**c9 Complement component C9 in Danio rerio**

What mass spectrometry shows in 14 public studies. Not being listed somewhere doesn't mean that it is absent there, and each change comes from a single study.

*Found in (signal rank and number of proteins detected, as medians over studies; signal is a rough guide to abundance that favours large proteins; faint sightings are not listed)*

  sperm | #190 of 4700 (1 study)
  atrium | #260 of 5300 (1 study)
  ventricle | #410 of 5000 (1 study)
  eye | #310 of 2700 (1 study)
  embryo | #230 of 1500 (3 studies, 210 to 910)
  testis | #210 of 1100 (1 study)
  heart | #290 of 1200 (1 study)
  heart atrium | #360 of 830 (1 study)
  gastrointestinal tract | #780 of 1700 (1 study)
  liver | #1100 of 3000 (2 studies, 420 to 1700)
  larval trunk | #1900 of 5700 (1 study)

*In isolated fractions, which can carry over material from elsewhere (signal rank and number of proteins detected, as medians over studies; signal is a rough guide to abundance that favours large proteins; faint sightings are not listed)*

  skeletal muscle, mitochondria | #270 of 1100 (1 study)

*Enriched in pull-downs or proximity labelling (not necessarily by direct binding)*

  BONCAT (DBCO-agarose click) pull-downs from whole zebrafish larvae | AHA-labeled (4 mM, 48 h) vs unlabeled control | 9.6x (n=3)
  BONCAT (DBCO-agarose click) pull-downs from whole zebrafish larvae | AHA-labeled (12 h, day) vs unlabeled control | quantified only in AHA day (n=3)
  BONCAT (DBCO-agarose click) pull-downs from whole zebrafish larvae | AHA-labeled (12 h, night) vs unlabeled control | quantified only in AHA night (n=3)